== Mus musculus Emx1, Homeobox protein EMX1 ==

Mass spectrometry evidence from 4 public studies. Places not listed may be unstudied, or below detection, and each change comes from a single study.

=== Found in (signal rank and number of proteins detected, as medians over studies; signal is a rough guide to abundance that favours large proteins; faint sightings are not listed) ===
- kidney glomerulus; #5400 of 8800 (1 study)

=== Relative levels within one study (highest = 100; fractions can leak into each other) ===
- fractions of neural stem cells: nucleus 100, whole 54, cytosol 7

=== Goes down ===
- liver-specific Uox knockout vs control, in kidney of mice with hepatocyte-specific Uox deletion and control mice: 2x (n=6)

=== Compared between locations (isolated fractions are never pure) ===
- kidney vs liver, ZT4, in Mus musculus nuclear extract: quantified only in Kidney ZT4 (n=3)
- kidney vs liver, ZT7, in Mus musculus nuclear extract: quantified only in Kidney ZT7 (n=3)
- kidney vs liver, ZT10, in Mus musculus nuclear extract: quantified only in Kidney ZT10 (n=3)
- nucleus vs whole cell input, in mouse neural stem cells: 1.8x higher (n=4)
- nucleus vs cytosol, in mouse neural stem cells: 15x higher (n=4)